Title: Spinal cord lipids in Trem2-knockout mice with and without myelin sulfatide deficiency

Sulfatide is a sulfated galactosylceramide that is abundant in myelin and is made by cerebroside sulfotransferase (CST). These mice carry floxed CST alleles. In Cre-positive animals, CST is removed from myelinating oligodendrocytes by an inducible Plp1-CreERT driver, and Cre-negative littermates serve as controls. All animals in this comparison also lack Trem2, a microglial receptor for lipids that drives microglial activation, so spinal cord lipids are compared with microglial Trem2 signalling removed.

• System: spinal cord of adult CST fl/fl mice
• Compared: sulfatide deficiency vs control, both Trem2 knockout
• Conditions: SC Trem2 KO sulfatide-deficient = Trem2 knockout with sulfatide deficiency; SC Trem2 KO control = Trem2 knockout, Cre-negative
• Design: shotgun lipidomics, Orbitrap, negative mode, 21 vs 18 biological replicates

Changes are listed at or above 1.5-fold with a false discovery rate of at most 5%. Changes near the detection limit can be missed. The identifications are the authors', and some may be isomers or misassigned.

Of 84 compounds tested, 1 was higher and 2 lower in “SC Trem2 KO sulfatide-deficient” than in “SC Trem2 KO control”.

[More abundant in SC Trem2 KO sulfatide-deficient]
• CL 18:1/18:1/16:1/16:1	1.7-fold

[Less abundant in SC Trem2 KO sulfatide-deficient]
• PS 22:4_22:0	1.7-fold
• PA 18:0_20:2	1.6-fold

One cardiolipin, a mitochondrial inner-membrane lipid, is higher in the sulfatide-deficient cords, while one phosphatidylserine and one phosphatidic acid species are lower.